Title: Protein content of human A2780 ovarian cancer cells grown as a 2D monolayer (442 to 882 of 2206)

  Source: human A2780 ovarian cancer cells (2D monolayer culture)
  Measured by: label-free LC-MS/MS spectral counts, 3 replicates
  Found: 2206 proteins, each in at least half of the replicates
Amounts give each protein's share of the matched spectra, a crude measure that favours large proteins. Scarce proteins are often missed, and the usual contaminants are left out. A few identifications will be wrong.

gene,accession,protein,amount (%)
LUC7L2,Q9Y383,Putative RNA-binding protein Luc7-like 2,0.058
CNDP2,A0A087WYZ1,Carnosine dipeptidase 2,0.058
SNX12,Q9UMY4,Sorting nexin-12,0.058
ELAVL2,A0A0A0MRX1,ELAV-like protein,0.058
MCM7,P33993,DNA replication licensing factor MCM7,0.058
TXN,P10599,Thioredoxin,0.057
DDX39B,A0A0A0MT12,RNA helicase,0.057
MDH1,P40925,"Malate dehydrogenase, cytoplasmic",0.057
SPAG7,O75391,Sperm-associated antigen 7,0.057
ARHGDIA,P52565,Rho GDP-dissociation inhibitor 1,0.057
SHC1/SHC2/SHC4,P29353,SHC-transforming protein 1,0.057
PRKAR2A/PRKAR2B,P13861,cAMP-dependent protein kinase type II-alpha regulatory subunit,0.057
TCOF1,Q13428,Treacle protein,0.056
NUCKS1,Q9H1E3,Nuclear ubiquitous casein and cyclin-dependent kinase substrate 1,0.056
RPS8,P62241,Small ribosomal subunit protein eS8,0.056
NUDC,Q9Y266,Nuclear migration protein nudC,0.056
EEA1,Q15075,Early endosome antigen 1,0.056
LYPLA1,O75608,Acyl-protein thioesterase 1,0.055
RTRAF,Q9Y224,"RNA transcription, translation and transport factor protein",0.055
HADH,A0A0A0MSE2,"Hydroxyacyl-coenzyme A dehydrogenase, mitochondrial",0.055
ITGAV,P06756,Integrin alpha-V,0.055
OXCT1/OXCT2,P55809,"Succinyl-CoA:3-ketoacid coenzyme A transferase 1, mitochondrial",0.055
PRRC2C,Q9Y520,Protein PRRC2C,0.055
CHORDC1,Q9UHD1,Cysteine and histidine-rich domain-containing protein 1,0.055
SEPHS1,P49903,"Selenide, water dikinase 1",0.055
S100A13,Q99584,Protein S100-A13,0.055
MTAP,Q13126,S-methyl-5'-thioadenosine phosphorylase,0.055
RPL11,P62913,Large ribosomal subunit protein uL5,0.055
CDK1,A0A024QZP7,"Cell division cycle 2, G1 to S and G2 to M, isoform CRA_a",0.055
RPS20,P60866,Small ribosomal subunit protein uS10,0.055
RBM14,Q96PK6,RNA-binding protein 14,0.055
PABPC4,B1ANR0,Polyadenylate-binding protein,0.054
JPT2,A6NGP5,Jupiter microtubule associated homolog 2,0.054
HINT2,Q9BX68,Adenosine 5'-monophosphoramidase HINT2,0.054
SUB1,P53999,Activated RNA polymerase II transcriptional coactivator p15,0.054
EIF2A,Q9BY44,Eukaryotic translation initiation factor 2A,0.054
DDX5,J3KTA4,Probable ATP-dependent RNA helicase DDX5,0.054
EIF3A,Q14152,Eukaryotic translation initiation factor 3 subunit A,0.054
TPT1,P13693,Translationally-controlled tumor protein,0.054
H1-5,P16401,Histone H1.5,0.054
MCM2,P49736,DNA replication licensing factor MCM2,0.054
PSME3,B3KQ25,Proteasome activator subunit 3,0.054
SH3GL1/SH3GL2,Q99961,Endophilin-A2,0.054
PGLS,O95336,6-phosphogluconolactonase,0.053
DNAJC7,K7EJV7,DnaJ homolog subfamily C member 7,0.053
CAND1,Q86VP6,Cullin-associated NEDD8-dissociated protein 1,0.053
EIF4EBP1,Q13541,Eukaryotic translation initiation factor 4E-binding protein 1,0.053
IGF2BP2,Q9Y6M1,Insulin-like growth factor 2 mRNA-binding protein 2,0.053
PUF60,E9PL19,Poly(U)-binding-splicing factor PUF60,0.053
EWSR1,Q01844,RNA-binding protein EWS,0.053
NUP153,P49790,Nuclear pore complex protein Nup153,0.052
PAFAH1B2,P68402,Platelet-activating factor acetylhydrolase IB subunit alpha2,0.052
ALDH2/ALDH1A3,P05091,"Aldehyde dehydrogenase, mitochondrial",0.052
SNRPF,P62306,Small nuclear ribonucleoprotein F,0.052
FDXR,A0A0A0MSZ4,"NADPH:adrenodoxin oxidoreductase, mitochondrial",0.052
UBA2,Q9UBT2,SUMO-activating enzyme subunit 2,0.052
GORASP2,Q9H8Y8,Golgi reassembly-stacking protein 2,0.052
NAP1L4,C9JZI7,Nucleosome assembly protein 1 like 4,0.052
UQCRFS1P1/UQCRFS1,P0C7P4,Putative cytochrome b-c1 complex subunit Rieske-like protein 1,0.051
GSS,A0A0S2Z4J7,Glutathione synthetase,0.051
SORD,Q00796,Sorbitol dehydrogenase,0.051
PPP1R12A,A0A0U1RQZ1,Protein phosphatase 1 regulatory subunit 12A,0.051
IDH1,O75874,Isocitrate dehydrogenase [NADP] cytoplasmic,0.051
CDV3,Q9UKY7,Protein CDV3 homolog,0.051
OCIAD1,D6RBN5,OCIA domain-containing protein 1,0.051
DNAJB1,P25685,DnaJ homolog subfamily B member 1,0.051
ZC3HAV1L,Q96H79,Zinc finger CCCH-type antiviral protein 1-like,0.051
YWHAG,P61981,14-3-3 protein gamma,0.051
GMFG/GMFB,O60234,Glia maturation factor gamma,0.051
MPST,P25325,3-mercaptopyruvate sulfurtransferase,0.05
RPRD1B,Q9NQG5,Regulation of nuclear pre-mRNA domain-containing protein 1B,0.05
CALU,O43852,Calumenin,0.05
RPS24,P62847,Small ribosomal subunit protein eS24,0.05
GRPEL1,Q9HAV7,"GrpE protein homolog 1, mitochondrial",0.05
GCSH,A0A1W2PNX3,Glycine cleavage system H protein,0.05
UBXN1,Q04323,UBX domain-containing protein 1,0.05
U2AF2,P26368,Splicing factor U2AF 65 kDa subunit,0.05
MCTS2/MCTS1,A0A3B3IRV3,Malignant T-cell-amplified sequence 2,0.05
PSMD11,O00231,26S proteasome non-ATPase regulatory subunit 11,0.05
PPID,Q08752,Peptidyl-prolyl cis-trans isomerase D,0.05
TXNDC17,Q9BRA2,Thioredoxin domain-containing protein 17,0.05
RAVER1,Q8IY67,Ribonucleoprotein PTB-binding 1,0.05
UBA3,Q8TBC4,NEDD8-activating enzyme E1 catalytic subunit,0.05
CNPY2,Q9Y2B0,Protein canopy homolog 2,0.05
RALY,Q9UKM9,RNA-binding protein Raly,0.049
SMAP,O00193,Small acidic protein,0.049
UQCRHL/UQCRH,A0A096LP55,"Cytochrome b-c1 complex subunit 6-like, mitochondrial",0.049
YWHAH,Q04917,14-3-3 protein eta,0.049
KTN1,Q86UP2,Kinectin,0.049
PDCD5,O14737,Programmed cell death protein 5,0.049
COPE,O14579,Coatomer subunit epsilon,0.049
CUTA,O60888,Protein CutA,0.049
SNRPD1,P62314,Small nuclear ribonucleoprotein Sm D1,0.049
TIA1,P31483,Cytotoxic granule associated RNA binding protein TIA1,0.049
DNPH1,O43598,5-hydroxymethyl-dUMP N-hydrolase,0.049
RPS15A,P62244,Small ribosomal subunit protein uS8,0.049
YBX3,P16989,Y-box-binding protein 3,0.049
SRRM2,Q9UQ35,Serine/arginine repetitive matrix protein 2,0.049
SLIRP,A0A087WUN7,"SRA stem-loop-interacting RNA-binding protein, mitochondrial",0.049
RPN1,P04843,Dolichyl-diphosphooligosaccharide--protein glycosyltransferase subunit 1,0.049
CPSF6,Q16630,Cleavage and polyadenylation specificity factor subunit 6,0.049
PFAS,O15067,Phosphoribosylformylglycinamidine synthase,0.049
EIF4B,P23588,Eukaryotic translation initiation factor 4B,0.048
BUB3,O43684,Mitotic checkpoint protein BUB3,0.048
IPO5,C9JZ53,Importin 5,0.048
APRT,P07741,Adenine phosphoribosyltransferase,0.048
NUTF2,P61970,Nuclear transport factor 2,0.048
CSE1L,P55060,Exportin-2,0.048
ATP5F1C,P36542,"ATP synthase F(1) complex subunit gamma, mitochondrial",0.048
FIP1L1,Q6UN15,Pre-mRNA 3'-end-processing factor FIP1,0.048
SLC25A10,Q9UBX3,Mitochondrial dicarboxylate carrier,0.048
RPRD2,Q5VT52,Regulation of nuclear pre-mRNA domain-containing protein 2,0.048
SRP72,O76094,Signal recognition particle subunit SRP72,0.048
ETFB,P38117,Electron transfer flavoprotein subunit beta,0.048
DNAJA2,O60884,DnaJ homolog subfamily A member 2,0.048
PYM1,Q9BRP8,Partner of Y14 and mago,0.048
PGP,A6NDG6,Glycerol-3-phosphate phosphatase,0.048
RPS6,P62753,Small ribosomal subunit protein eS6,0.048
TUBB6,K7EJ64,Tubulin beta 6 class V,0.047
DBNL,Q9UJU6,Drebrin-like protein,0.047
MTPN,P58546,Myotrophin,0.047
NELFE,P18615,Negative elongation factor E,0.047
LAMC1,P11047,Laminin subunit gamma-1,0.047
SUGT1,Q9Y2Z0,Protein SGT1 homolog,0.046
PLIN2,Q99541,Perilipin-2,0.046
TAGLN2/TAGLN3,P37802,Transgelin-2,0.046
RPN2,P04844,Dolichyl-diphosphooligosaccharide--protein glycosyltransferase subunit 2,0.046
HP1BP3,Q5SSJ5,Heterochromatin protein 1-binding protein 3,0.046
LARS1,Q9P2J5,"Leucine--tRNA ligase, cytoplasmic",0.046
TSNAX,Q99598,Translin-associated protein X,0.046
SRSF3,P84103,Serine/arginine-rich splicing factor 3,0.046
NDUFA8,P51970,NADH dehydrogenase [ubiquinone] 1 alpha subcomplex subunit 8,0.046
MRPS31,Q92665,Small ribosomal subunit protein mS31,0.046
TOMM22,Q9NS69,Mitochondrial import receptor subunit TOM22 homolog,0.046
CIRBP,D6W5Y5,Cold-inducible RNA-binding protein,0.046
BOLA2,Q9H3K6,BolA-like protein 2,0.046
MARCKSL1,P49006,MARCKS-related protein,0.046
ACOT6/ACOT2/ACOT1,Q3I5F7,Acyl-coenzyme A thioesterase 6,0.046
RPS25,P62851,Small ribosomal subunit protein eS25,0.046
ALDH1B1,P30837,"Aldehyde dehydrogenase X, mitochondrial",0.045
RBM3,P98179,RNA-binding protein 3,0.045
KLC1,F8W6L3,Kinesin light chain,0.045
PTMA,P06454,Prothymosin alpha,0.045
AIFM1,O95831,"Apoptosis-inducing factor 1, mitochondrial",0.045
UBE2K,P61086,Ubiquitin-conjugating enzyme E2 K,0.045
ACOT7,O00154,Cytosolic acyl coenzyme A thioester hydrolase,0.045
UBB,B4DV12,Ubiquitin B,0.045
UBQLN4,Q9NRR5,Ubiquilin-4,0.045
H3-3A/H3-4/H3-7,P84243,Histone H3.3,0.045
FARSB,Q9NSD9,Phenylalanine--tRNA ligase beta subunit,0.045
CAPRIN1,Q14444,Caprin-1,0.045
PSMA5,P28066,Proteasome subunit alpha type-5,0.045
CHMP5,Q9NZZ3,Charged multivesicular body protein 5,0.045
PFDN2,Q9UHV9,Prefoldin subunit 2,0.045
STAT1,P42224,Signal transducer and activator of transcription 1-alpha/beta,0.045
PSMD14,O00487,26S proteasome non-ATPase regulatory subunit 14,0.044
UROD,A0A1B0GVN9,Uroporphyrinogen decarboxylase,0.044
COX6B1,P14854,Cytochrome c oxidase subunit 6B1,0.044
RPL17-C18orf32,A0A0A0MRF8,Large ribosomal subunit protein uL22,0.044
ARL3,P36405,ADP-ribosylation factor-like protein 3,0.044
NSUN2,Q08J23,RNA cytosine C(5)-methyltransferase NSUN2,0.044
GATD3,A0A2R8Y6K9,Glutamine amidotransferase class 1 domain containing 3,0.044
NUCB2,A0A2R8Y6G7,Nucleobindin 2,0.044
PAK3/PAK1,O75914,Serine/threonine-protein kinase PAK 3,0.044
ZC3H15,Q8WU90,Zinc finger CCCH domain-containing protein 15,0.044
DHX9,Q08211,ATP-dependent RNA helicase A,0.044
ACIN1,Q9UKV3,Apoptotic chromatin condensation inducer in the nucleus,0.044
ISYNA1,Q9NPH2,Inositol-3-phosphate synthase 1,0.044
SEPTIN11,D6RER5,Septin,0.044
TMOD3,Q9NYL9,Tropomodulin-3,0.044
BUD31,P41223,Protein BUD31 homolog,0.044
ADH5,P11766,Alcohol dehydrogenase class-3,0.044
UGP2,Q16851,UTP--glucose-1-phosphate uridylyltransferase,0.044
RPL13,P26373,Large ribosomal subunit protein eL13,0.044
PMPCB,O75439,Mitochondrial-processing peptidase subunit beta,0.044
CKMT1A,P12532,"Creatine kinase U-type, mitochondrial",0.043
DNAJC3,Q13217,DnaJ homolog subfamily C member 3,0.043
FASN,P49327,Fatty acid synthase,0.043
ATP6V1B1/ATP6V1B2,P15313,"V-type proton ATPase subunit B, kidney isoform",0.043
LSM4,Q9Y4Z0,U6 snRNA-associated Sm-like protein LSm4,0.043
UBE2M,P61081,NEDD8-conjugating enzyme Ubc12,0.043
UQCRB,P14927,Cytochrome b-c1 complex subunit 7,0.043
RPA1,P27694,Replication protein A 70 kDa DNA-binding subunit,0.043
TWF2,Q6IBS0,Twinfilin-2,0.043
UBE2D3,A0A087WY85,E2 ubiquitin-conjugating enzyme,0.042
RPA2,P15927,Replication protein A 32 kDa subunit,0.042
UBE2L6,O14933,Ubiquitin/ISG15-conjugating enzyme E2 L6,0.042
GRB2,P62993,Growth factor receptor-bound protein 2,0.042
FKBP1A/FKBP1C,P62942,Peptidyl-prolyl cis-trans isomerase FKBP1A,0.042
NTPCR,Q9BSD7,Cancer-related nucleoside-triphosphatase,0.042
RIDA,P52758,2-iminobutanoate/2-iminopropanoate deaminase,0.042
COL6A3,P12111,Collagen alpha-3(VI) chain,0.042
KARS1,Q15046,Lysine--tRNA ligase,0.042
THOP1,P52888,Thimet oligopeptidase,0.042
MYH10,P35580,Myosin-10,0.042
CTSB,E9PCB3,Cathepsin B,0.041
USP14,P54578,Ubiquitin carboxyl-terminal hydrolase 14,0.041
PGD,P52209,"6-phosphogluconate dehydrogenase, decarboxylating",0.041
ACTL6A,O96019,Actin-like protein 6A,0.041
ACTR3,P61158,Actin-related protein 3,0.041
MCCC2,Q9HCC0,"Methylcrotonoyl-CoA carboxylase beta chain, mitochondrial",0.04
HIBADH,P31937,"3-hydroxyisobutyrate dehydrogenase, mitochondrial",0.04
ANXA11,P50995,Annexin A11,0.04
SNAP23,H3BNE1,Synaptosome associated protein 23,0.04
DYNC1LI2,O43237,Cytoplasmic dynein 1 light intermediate chain 2,0.04
ITPA,Q9BY32,Inosine triphosphate pyrophosphatase,0.04
DSTN,P60981,Destrin,0.04
DTYMK,P23919,Thymidylate kinase,0.04
TXNL1,O43396,Thioredoxin-like protein 1,0.04
ERP44,Q9BS26,Endoplasmic reticulum resident protein 44,0.04
PSMB3,P49720,Proteasome subunit beta type-3,0.04
DARS1,P14868,"Aspartate--tRNA ligase, cytoplasmic",0.04
SNRPC,P09234,U1 small nuclear ribonucleoprotein C,0.04
GGCT,O75223,Gamma-glutamylcyclotransferase,0.04
EIF4A3,P38919,Eukaryotic initiation factor 4A-III,0.04
TALDO1,P37837,Transaldolase,0.04
PPT1,A0A286YFE3,Palmitoyl-protein thioesterase 1,0.04
PSMD3,O43242,26S proteasome non-ATPase regulatory subunit 3,0.04
SF3A2,Q15428,Splicing factor 3A subunit 2,0.039
PPP1R8,Q12972,Nuclear inhibitor of protein phosphatase 1,0.039
ACTA2/ACTG2,P62736,"Actin, aortic smooth muscle",0.039
TBCA,O75347,Tubulin-specific chaperone A,0.039
GNS,P15586,N-acetylglucosamine-6-sulfatase,0.039
CRYZ,Q08257,Quinone oxidoreductase,0.039
DAZAP1,Q96EP5,DAZ-associated protein 1,0.039
LSM5,Q9Y4Y9,U6 snRNA-associated Sm-like protein LSm5,0.039
HMBS,A0A1W2PNU5,hydroxymethylbilane synthase,0.039
POGLUT3,Q7Z4H8,Protein O-glucosyltransferase 3,0.039
DOHH,Q9BU89,Deoxyhypusine hydroxylase,0.039
ARMC9,Q7Z3E5,LisH domain-containing protein ARMC9,0.039
TIMM44,O43615,Mitochondrial import inner membrane translocase subunit TIM44,0.039
ENSA,O43768,Alpha-endosulfine,0.039
GTF2F1,P35269,General transcription factor IIF subunit 1,0.039
PSMB1,P20618,Proteasome subunit beta type-1,0.039
RPL21,P46778,Large ribosomal subunit protein eL21,0.039
STK25,O00506,Serine/threonine-protein kinase 25,0.039
RPL10/RPL10L,P27635,Large ribosomal subunit protein uL16,0.039
ELAC2,Q9BQ52,Zinc phosphodiesterase ELAC protein 2,0.039
METAP1,P53582,Methionine aminopeptidase 1,0.039
CS,A0A0C4DGI3,Citrate synthase,0.039
UBFD1,O14562,Ubiquitin domain-containing protein UBFD1,0.039
NIT2,Q9NQR4,Omega-amidase NIT2,0.039
ACADM,P11310,"Medium-chain specific acyl-CoA dehydrogenase, mitochondrial",0.039
WASHC2A,Q641Q2,WASH complex subunit 2A,0.039
PRPF3,O43395,U4/U6 small nuclear ribonucleoprotein Prp3,0.039
SH3BGRL,O75368,Adapter SH3BGRL,0.039
GLRX3,O76003,Glutaredoxin-3,0.039
EZR,P15311,Ezrin,0.039
SNX32/SNX6,Q86XE0,Sorting nexin-32,0.039
AHSA1,O95433,Activator of 90 kDa heat shock protein ATPase homolog 1,0.039
ALDH7A1,A0A0J9YWF7,Aldehyde dehydrogenase 7 family member A1,0.039
MCM5,P33992,DNA replication licensing factor MCM5,0.039
SNCG,O76070,Gamma-synuclein,0.039
P4HA1,P13674,Prolyl 4-hydroxylase subunit alpha-1,0.038
BCLAF1,A0A1W2PQ43,BCL2 associated transcription factor 1,0.038
MYL12B/MYL12A,O14950,Myosin regulatory light chain 12B,0.038
TTC1,Q99614,Tetratricopeptide repeat protein 1,0.038
MTHFD2,P13995,"Bifunctional methylenetetrahydrofolate dehydrogenase/cyclohydrolase, mitochondrial",0.038
WBP11,Q9Y2W2,WW domain-binding protein 11,0.038
GATAD2B,Q8WXI9,Transcriptional repressor p66-beta,0.038
MIX23,Q4VC31,Protein MIX23,0.038
ILF2,Q12905,Interleukin enhancer-binding factor 2,0.038
BCAS2,O75934,Pre-mRNA-splicing factor SPF27,0.038
COPS8,Q99627,COP9 signalosome complex subunit 8,0.038
ALDOC,P09972,Fructose-bisphosphate aldolase C,0.038
ANXA4,P09525,Annexin A4,0.038
CDKN2AIPNL,Q96HQ2,CDKN2AIP N-terminal-like protein,0.038
SCP2,P22307,Sterol carrier protein 2,0.038
PRPF19,Q9UMS4,Pre-mRNA-processing factor 19,0.038
RBM4,Q9BWF3,RNA-binding protein 4,0.038
RPL18A,Q02543,Large ribosomal subunit protein eL20,0.038
TAF15,Q92804,TATA-binding protein-associated factor 2N,0.038
NUDT21,O43809,Cleavage and polyadenylation specificity factor subunit 5,0.037
PTRHD1,Q6GMV3,Putative peptidyl-tRNA hydrolase PTRHD1,0.037
C12orf57,Q99622,Protein C10,0.037
GTF2I,P78347,General transcription factor II-I,0.037
ECI1,P42126,"Enoyl-CoA delta isomerase 1, mitochondrial",0.037
GNPNAT1,Q96EK6,Glucosamine 6-phosphate N-acetyltransferase,0.037
UCHL5,Q9Y5K5,Ubiquitin carboxyl-terminal hydrolase isozyme L5,0.037
DPY30,Q9C005,Protein dpy-30 homolog,0.037
LAMTOR5,O43504,Ragulator complex protein LAMTOR5,0.037
ACTR1A,P61163,Alpha-centractin,0.037
ACLY,P53396,ATP-citrate synthase,0.037
MRPL11,Q9Y3B7,Large ribosomal subunit protein uL11m,0.037
DDX46,Q7L014,Probable ATP-dependent RNA helicase DDX46,0.037
C1QBP,Q07021,"Complement component 1 Q subcomponent-binding protein, mitochondrial",0.037
RRS1,Q15050,Ribosome biogenesis regulatory protein homolog,0.037
CLPX,O76031,"ATP-dependent clpX-like chaperone, mitochondrial",0.037
AKR1B15/AKR1B1,C9JRZ8,Aldo-keto reductase family 1 member B15,0.037
TSFM,P43897,"Elongation factor Ts, mitochondrial",0.036
SPR,P35270,Sepiapterin reductase,0.036
HEBP1,Q9NRV9,Heme-binding protein 1,0.036
DNAJA1,P31689,DnaJ homolog subfamily A member 1,0.036
DDAH2,O95865,Putative hydrolase DDAH2,0.036
SUCLG1,P53597,"Succinate--CoA ligase [ADP/GDP-forming] subunit alpha, mitochondrial",0.036
CAPZA2,P47755,F-actin-capping protein subunit alpha-2,0.036
PPAT,Q06203,Amidophosphoribosyltransferase,0.036
CCDC6,Q16204,Coiled-coil domain-containing protein 6,0.036
ARPC5,O15511,Actin-related protein 2/3 complex subunit 5,0.036
ZPR1,O75312,Zinc finger protein ZPR1,0.036
RPL10A,P62906,Large ribosomal subunit protein uL1,0.036
DLST,P36957,"Dihydrolipoyllysine-residue succinyltransferase component of 2-oxoglutarate dehydrogenase complex, mitochondrial",0.036
SLC25A13,Q9UJS0,"Electrogenic aspartate/glutamate antiporter SLC25A13, mitochondrial",0.036
ADRM1,Q16186,Proteasomal ubiquitin receptor ADRM1,0.036
RPL32,P62910,Large ribosomal subunit protein eL32,0.036
TXNRD1,A0A182DWI3,"Thioredoxin reductase 1, cytoplasmic",0.036
EIF1AY/EIF1AX,O14602,"Eukaryotic translation initiation factor 1A, Y-chromosomal",0.036
DHPS,B4E3M2,Deoxyhypusine synthase,0.036
NDUFAF2,Q8N183,NADH dehydrogenase [ubiquinone] 1 alpha subcomplex assembly factor 2,0.036
POMP,Q9Y244,Proteasome maturation protein,0.036
ATP5PF,P18859,"ATP synthase peripheral stalk subunit F6, mitochondrial",0.036
ELOB,Q15370,Elongin-B,0.035
TP53BP1,Q12888,TP53-binding protein 1,0.035
NUMA1,F5H0Z7,Nuclear mitotic apparatus protein 1,0.035
ATAD3A,Q9NVI7,ATPase family AAA domain-containing protein 3A,0.035
SRM,P19623,Spermidine synthase,0.035
COPS4,Q9BT78,COP9 signalosome complex subunit 4,0.035
COA6,Q5JTJ3,Cytochrome c oxidase assembly factor 6 homolog,0.035
DNAJA3,Q96EY1,"DnaJ homolog subfamily A member 3, mitochondrial",0.035
SERPINB6,P35237,Serpin B6,0.035
LSM8,O95777,U6 snRNA-associated Sm-like protein LSm8,0.035
RPS23,P62266,Small ribosomal subunit protein uS12,0.035
SKIC8,Q9GZS3,Superkiller complex protein 8,0.035
ME2,A0A1W2PPH1,Malic enzyme,0.035
SAE1,Q9UBE0,SUMO-activating enzyme subunit 1,0.035
GON7,Q9BXV9,EKC/KEOPS complex subunit GON7,0.035
ETF1,P62495,Eukaryotic peptide chain release factor subunit 1,0.035
SF3B4,Q15427,Splicing factor 3B subunit 4,0.034
DNM1,A0A0D9SFB1,dynamin GTPase,0.034
CTBP1,Q13363,C-terminal-binding protein 1,0.034
SNRPA,P09012,U1 small nuclear ribonucleoprotein A,0.034
SRSF9,Q13242,Serine/arginine-rich splicing factor 9,0.034
RBM8A,Q9Y5S9,RNA-binding protein 8A,0.034
DNAJC8,O75937,DnaJ homolog subfamily C member 8,0.034
TXLNA,P40222,Alpha-taxilin,0.034
POLR1C,O15160,DNA-directed RNA polymerases I and III subunit RPAC1,0.034
LSM6,P62312,U6 snRNA-associated Sm-like protein LSm6,0.034
CCAR2,G3V119,Cell cycle and apoptosis regulator 2,0.034
HMGA1,P17096,High mobility group protein HMG-I/HMG-Y,0.034
TJP1,Q07157,Tight junction protein 1,0.034
NIPSNAP1,Q9BPW8,Protein NipSnap homolog 1,0.034
SART1,O43290,U4/U6.U5 tri-snRNP-associated protein 1,0.034
ASNS,P08243,Asparagine synthetase [glutamine-hydrolyzing],0.033
AK3,Q9UIJ7,"GTP:AMP phosphotransferase AK3, mitochondrial",0.033
IFI35,P80217,Interferon-induced 35 kDa protein,0.033
ENO3,P13929,Beta-enolase,0.033
PTGES3,Q15185,Prostaglandin E synthase 3,0.033
RPL28,P46779,Large ribosomal subunit protein eL28,0.033
NUDCD2,Q8WVJ2,NudC domain-containing protein 2,0.033
MRPL4,Q9BYD3,Large ribosomal subunit protein uL4m,0.033
NAA50,A0A0D9SF32,"N-alpha-acetyltransferase 50, NatE catalytic subunit",0.033
IRF2BP2,Q7Z5L9,Interferon regulatory factor 2-binding protein 2,0.033
FECH,P22830,"Ferrochelatase, mitochondrial",0.033
SDHA,P31040,"Succinate dehydrogenase [ubiquinone] flavoprotein subunit, mitochondrial",0.033
CDC42,P60953,Cell division control protein 42 homolog,0.033
RCN2,Q14257,Reticulocalbin-2,0.033
FTL,P02792,Ferritin light chain,0.033
CANX,D6RD16,Calnexin,0.032
ARHGAP1,Q07960,Rho GTPase-activating protein 1,0.032
RPL7,P18124,Large ribosomal subunit protein uL30,0.032
IQGAP1,P46940,Ras GTPase-activating-like protein IQGAP1,0.032
RPL27,P61353,Large ribosomal subunit protein eL27,0.032
FBL,P22087,rRNA 2'-O-methyltransferase fibrillarin,0.032
CNN1,P51911,Calponin-1,0.032
UBE2V2,Q15819,Ubiquitin-conjugating enzyme E2 variant 2,0.032
PYGL/PYGM,P06737,"Glycogen phosphorylase, liver form",0.032
PQBP1,O60828,Polyglutamine-binding protein 1,0.032
CORO1B,Q9BR76,Coronin-1B,0.032
AHNAK,Q09666,Neuroblast differentiation-associated protein AHNAK,0.032
CHMP4A,Q9BY43,Charged multivesicular body protein 4a,0.032
PPIF,P30405,"Peptidyl-prolyl cis-trans isomerase F, mitochondrial",0.032
SRRT,Q9BXP5,Serrate RNA effector molecule homolog,0.032
TIMM13,Q9Y5L4,Mitochondrial import inner membrane translocase subunit Tim13,0.032
MARS1,F5H2V6,Methionyl-tRNA synthetase 1,0.032
EIF3F,O00303,Eukaryotic translation initiation factor 3 subunit F,0.032
GINS3,Q9BRX5,DNA replication complex GINS protein PSF3,0.032
DYNC1I2,E7EMU4,Dynein cytoplasmic 1 intermediate chain 2,0.032
CAPNS1,A0A0C4DGQ5,Calpain small subunit 1,0.032
TIMM8A,O60220,Mitochondrial import inner membrane translocase subunit Tim8 A,0.032
NUP62,M0QXN5,Nuclear pore glycoprotein p62,0.032
RBM39,A8MYG5,RNA binding motif protein 39,0.032
SEC13,P55735,Protein SEC13 homolog,0.032
DEK,P35659,Protein DEK,0.032
SETSIP/SET,P0DME0,Protein SETSIP,0.031
ALDH1L2,Q3SY69,Mitochondrial 10-formyltetrahydrofolate dehydrogenase,0.031
BCAT1,P54687,"Branched-chain-amino-acid aminotransferase, cytosolic",0.031
CORO7-PAM16,A0A0A6YYL4,Coronin,0.031
UTP14C/UTP14A,Q5TAP6,U3 small nucleolar RNA-associated protein 14 homolog C,0.031
ISOC2,Q96AB3,Isochorismatase domain-containing protein 2,0.031
POLDIP3,Q9BY77,Polymerase delta-interacting protein 3,0.031
PSMD2,Q13200,26S proteasome non-ATPase regulatory subunit 2,0.031
LIMA1,Q9UHB6,LIM domain and actin-binding protein 1,0.031
NDUFV2,P19404,"NADH dehydrogenase [ubiquinone] flavoprotein 2, mitochondrial",0.031
COTL1,Q14019,Coactosin-like protein,0.031
RRM1,P23921,Ribonucleoside-diphosphate reductase large subunit,0.031
POLE3,Q9NRF9,DNA polymerase epsilon subunit 3,0.031
NPC2,P61916,NPC intracellular cholesterol transporter 2,0.031
GADD45GIP1,Q8TAE8,Large ribosomal subunit protein mL64,0.031
ECI2,O75521,Enoyl-CoA delta isomerase 2,0.031
SF3B6,Q9Y3B4,Splicing factor 3B subunit 6,0.031
BANF1,O75531,Barrier-to-autointegration factor,0.031
CWC27,Q6UX04,Spliceosome-associated protein CWC27 homolog,0.031
IARS1,P41252,"Isoleucine--tRNA ligase, cytoplasmic",0.031
PLS3,P13797,Plastin-3,0.03
HIBCH,Q6NVY1,"3-hydroxyisobutyryl-CoA hydrolase, mitochondrial",0.03
PARP1,P09874,Poly [ADP-ribose] polymerase 1,0.03
LETM1,O95202,Mitochondrial proton/calcium exchanger protein,0.03
USP10,Q14694,Ubiquitin carboxyl-terminal hydrolase 10,0.03
TARS1,P26639,"Threonine--tRNA ligase 1, cytoplasmic",0.03
UBE2I,P63279,SUMO-conjugating enzyme UBC9,0.03
ZCCHC8,Q6NZY4,Zinc finger CCHC domain-containing protein 8,0.03
MEMO1,Q9Y316,Protein MEMO1,0.03
MAP2K2,P36507,Dual specificity mitogen-activated protein kinase kinase 2,0.03
SUMF2,A0A494C1B1,Inactive C-alpha-formylglycine-generating enzyme 2,0.03
PNN,Q9H307,Pinin,0.03
FARSA,Q9Y285,Phenylalanine--tRNA ligase alpha subunit,0.03
PDXK,O00764,Pyridoxal kinase,0.03
BKGD,A0A087WT99,Chromosome 11 open reading frame 54,0.03
RPL14,P50914,Large ribosomal subunit protein eL14,0.03
DRG1,Q9Y295,Developmentally-regulated GTP-binding protein 1,0.03
CNPY4,Q8N129,Protein canopy homolog 4,0.03
SGTA,O43765,Small glutamine-rich tetratricopeptide repeat-containing protein alpha,0.03
THYN1,Q9P016,Thymocyte nuclear protein 1,0.03
HARS2,A0A2R8Y3N3,histidine--tRNA ligase,0.03
DYNLL1,P63167,"Dynein light chain 1, cytoplasmic",0.03
YWHAQ,P27348,14-3-3 protein theta,0.03
BID,P55957,BH3-interacting domain death agonist,0.03
ATP6V1G1/ATP6V1G2,O75348,V-type proton ATPase subunit G 1,0.03
RPL24,P83731,Large ribosomal subunit protein eL24,0.03
SNCA,P37840,Alpha-synuclein,0.03
SLC25A5/SLC25A31,P05141,ADP/ATP translocase 2,0.03
GFPT2/GFPT1,O94808,Glutamine--fructose-6-phosphate aminotransferase [isomerizing] 2,0.03
HYPK,Q9NX55,Huntingtin-interacting protein K,0.03
COX5B,P10606,"Cytochrome c oxidase subunit 5B, mitochondrial",0.029
CHCHD3,Q9NX63,MICOS complex subunit MIC19,0.029
PCNP,Q8WW12,PEST proteolytic signal-containing nuclear protein,0.029
PHPT1,Q9NRX4,14 kDa phosphohistidine phosphatase,0.029
PTGES2,Q9H7Z7,Prostaglandin E synthase 2,0.029
IRF2BPL,Q9H1B7,Probable E3 ubiquitin-protein ligase IRF2BPL,0.029
LAMTOR2,Q9Y2Q5,Ragulator complex protein LAMTOR2,0.029
CBX5,P45973,Chromobox protein homolog 5,0.029